== Particulate metabolites after 96 h versus immediately after labelled homarine addition, North Pacific near 19°N ==

Surface seawater from a subtropical North Pacific station was spiked with 90 nM 13C7,15N-homarine and either filtered at once or incubated for 96 h under controlled light and temperature before the particulate fraction was collected. Homarine is a phytoplankton compatible solute that bacteria carrying the hom operon degrade, feeding glutamate into central metabolism. A targeted HILIC LC-MS panel of amino acids, nucleosides and homarine was measured.

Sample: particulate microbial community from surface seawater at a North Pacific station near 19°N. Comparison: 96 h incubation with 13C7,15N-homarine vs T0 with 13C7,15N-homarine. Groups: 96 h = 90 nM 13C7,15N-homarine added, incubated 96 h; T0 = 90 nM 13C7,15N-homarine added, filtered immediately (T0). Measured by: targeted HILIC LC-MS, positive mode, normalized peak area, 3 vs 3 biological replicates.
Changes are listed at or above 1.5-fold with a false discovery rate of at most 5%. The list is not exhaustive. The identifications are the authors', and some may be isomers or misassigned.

Of 13 compounds tested, 3 were higher and none lower in “96 h” than in “T0”.

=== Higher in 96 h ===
Arginine: 5.5-fold; Lysine: 5.1-fold; Proline: 1.9-fold.

Arginine and lysine rise about five-fold after 96 h, with a smaller increase in proline. Because no bottle was incubated without homarine, the rise may reflect confinement and growth of the community rather than homarine itself.